## VIT_19s0090g01320 (Cell division protein FtsZ-like 1, chloroplastic), Vitis vinifera

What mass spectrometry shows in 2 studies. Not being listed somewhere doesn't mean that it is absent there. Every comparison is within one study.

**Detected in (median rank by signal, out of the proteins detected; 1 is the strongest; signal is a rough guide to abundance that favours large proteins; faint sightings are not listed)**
leaf  rank 430 of 2900 (1 study)
leaf (Vitis vinifera with Grapevine red blotch virus)  rank 480 of 3000 (1 study)
leaf petiole (Vitis vinifera with Grapevine red blotch virus)  rank 650 of 4000 (1 study)
young leaf (Vitis vinifera with Grapevine red blotch virus)  rank 500 of 2400 (1 study)
young leaf  rank 510 of 2400 (1 study)
leaf petiole  rank 650 of 3900 (1 study)
berry mesocarp  rank 450 of 1400 (1 study)

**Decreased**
berry mesocarp of Niagara Rosada grapevine | veraison vs pre-veraison | 4.8× (n=3)
berry mesocarp of Niagara Rosada grapevine | post-veraison vs pre-veraison | 6.5× (n=3)